## eif-3.j (Eukaryotic translation initiation factor 3 30 kDa subunit) in Caenorhabditis elegans

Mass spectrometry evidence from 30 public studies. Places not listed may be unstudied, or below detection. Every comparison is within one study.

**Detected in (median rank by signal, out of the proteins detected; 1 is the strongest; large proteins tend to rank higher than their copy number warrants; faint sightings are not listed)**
  young adult	#380 of 4900 (3 studies, 350 to 1500)
  whole organism	#520 of 3800 (7 studies, 300 to 1100)
  whole worm	#330 of 1400 (1 study)
  gonad	#480 of 2500 (1 study)
  whole body	#670 of 4700 (7 studies, 310 to 1100)
  whole animal	#720 of 4700 (4 studies, 340 to 1100)
  L4 larva	#580 of 1700 (1 study)
  adult worm	#650 of 2100 (1 study)
  germline	#440 of 720 (1 study)
  intestine	#770 of 2100 (1 study)
  embryo	#790 of 1900 (1 study)
  dauer larva	#1100 of 3100 (1 study)
  larva	#1200 of 3300 (1 study)

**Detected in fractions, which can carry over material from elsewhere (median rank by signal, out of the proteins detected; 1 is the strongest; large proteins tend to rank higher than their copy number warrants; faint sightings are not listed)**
  whole-animal lysate, soluble fraction	#690 of 4000 (1 study)

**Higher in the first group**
  day 5 vs day 1 of adulthood, wild type, in whole adult C. elegans worms: 2.2x (n=4)

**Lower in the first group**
  added Sip1 vs no added chaperone, in insoluble fraction of lysate from non-synchronized hsp-17 deletion Caenorhabditis elegans heated at 37 °C: 13x (n=4)

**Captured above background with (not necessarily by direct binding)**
  MSTR-1::TurboID pull-down vs wild-type N2 (no TurboID), in streptavidin pull-downs from L4-stage Caenorhabditis elegans worms grown on OP50 with biotin at 25 C: quantified only in MSTR-1 TurboID (n=3)
  GCN-1 pull-down vs N2 control, in GFP-Trap pull-downs from Caenorhabditis elegans: 3.8x (n=3)
  Sip1 pull-down vs pre-immune serum control, at 37 °C, in antiserum co-immunoprecipitations from lysate of mixed-stage Caenorhabditis elegans worms: quantified only in Sip1 37 °C (n=3)
  Hsp16.2 pull-down vs pre-immune serum control, at 37 °C, in antiserum co-immunoprecipitations from lysate of mixed-stage Caenorhabditis elegans worms: quantified only in Hsp16.2 37 °C (n=3)
  UV-crosslinked vs non-crosslinked oligo(dT) capture, wild type, in oligo(dT) pull-downs from young adult wild-type Caenorhabditis elegans worms: 13x (n=2)
  UV-crosslinked vs non-crosslinked oligo(dT) capture, vhl-1(ok161) mutant, in oligo(dT) pull-downs from young adult vhl-1(ok161) mutant Caenorhabditis elegans worms: 39x (n=2)

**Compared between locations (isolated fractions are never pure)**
  gonad vs intestine, tissue pooled from five worms, in Caenorhabditis elegans: 1.6x higher (n=4)
  gonad vs intestine, in Caenorhabditis elegans: 3.5x higher (n=3)